## BT_1352 Glycoside transferase family 4 in Bacteroides thetaiotaomicron

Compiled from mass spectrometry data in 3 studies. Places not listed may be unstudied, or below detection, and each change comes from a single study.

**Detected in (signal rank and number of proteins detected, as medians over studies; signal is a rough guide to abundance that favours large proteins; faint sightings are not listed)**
- cultured cells; no. 1200 of 1900 (1 study)

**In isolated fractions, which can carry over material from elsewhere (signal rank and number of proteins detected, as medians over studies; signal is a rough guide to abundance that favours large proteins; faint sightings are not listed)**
- cultured cells, membranes; no. 340 of 3200 (1 study)

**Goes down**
- BT1221 (G6PDH) deletion vs wild type — whole cells of Bacteroides thetaiotaomicron VPI-5482 — 2.7x (n=6)